## Large ribosomal subunit protein uL15m (MRPL10), Saccharomyces cerevisiae

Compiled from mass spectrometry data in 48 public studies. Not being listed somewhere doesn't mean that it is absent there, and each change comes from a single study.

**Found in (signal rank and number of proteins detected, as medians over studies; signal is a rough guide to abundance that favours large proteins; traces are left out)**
cultured cells	rank 1900 of 3800 (40 studies, middle half 1100 to 2200)
meiotic cells	rank 1800 of 2600 (1 study)

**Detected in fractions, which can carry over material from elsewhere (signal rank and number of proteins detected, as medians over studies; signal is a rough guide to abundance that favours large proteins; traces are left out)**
cultured cells, mitochondria	rank 340 of 2600 (5 studies, 220 to 890)
cultured cells, nucleus	rank 680 of 3400 (1 study)
cultured cells, carbonate-washed membranes	rank 660 of 2900 (1 study)
cultured cells, crude membranes	rank 870 of 3500 (1 study)
cultured cells, 3,000 g pellet	rank 1100 of 3900 (1 study)

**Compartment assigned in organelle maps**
mitochondrion	yeast cells

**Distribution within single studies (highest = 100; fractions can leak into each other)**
fractions of cultured cells: carbonate-washed membranes 100, crude membranes 77, whole 43, ER membranes, Rtn1 immunoisolation 15
fractions of cultured cells: 3,000 g pellet 100, 1,000 g pellet 81, 6,000 g pellet 24

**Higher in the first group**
ethanol vs glucose as carbon source, wild type — Saccharomyces cerevisiae cells — 2.9x (n=4)
oleate vs glucose as carbon source — whole cells of Saccharomyces cerevisiae strain BY4741 — 1.7x (n=4)

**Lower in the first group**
nitrogen limitation (C/N 30) vs carbon limitation — Saccharomyces cerevisiae chemostat cultures at dilution rate 0.2 per hour — 1.3x (n=2)
nitrogen limitation (C/N 50) vs carbon limitation — Saccharomyces cerevisiae chemostat cultures at dilution rate 0.2 per hour — 1.6x (n=2)
2 h recovery vs YPE growth, wild type — Saccharomyces cerevisiae cells — 1.7x (n=3)
10 h vs 0 h in sporulation medium — diploid SK1 budding yeast cells — 1.9x (n=3)
heat stress (39 C) vs unstressed — formaldehyde cross-linked total lysate (low-speed clarified) of Saccharomyces cerevisiae cells expressing Myc-tagged Tpk3 — 1.7x (n=3)